== Rhodotorula toruloides RHTO_02689 (37S ribosomal protein mrp17) ==

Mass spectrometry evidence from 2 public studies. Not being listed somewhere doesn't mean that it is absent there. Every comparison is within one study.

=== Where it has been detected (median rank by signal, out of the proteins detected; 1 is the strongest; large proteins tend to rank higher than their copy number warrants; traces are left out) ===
- cultured cells — #1200 of 3000 (2 studies, 1100 to 1200)

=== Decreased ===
- 120 h stationary phase vs 48 h exponential phase — Rhodotorula toruloides cells grown on xylose in batch bioreactors — 1.9× (n=3)
- 168 h late stationary phase vs 48 h exponential phase — Rhodotorula toruloides cells grown on xylose in batch bioreactors — 1.8× (n=3)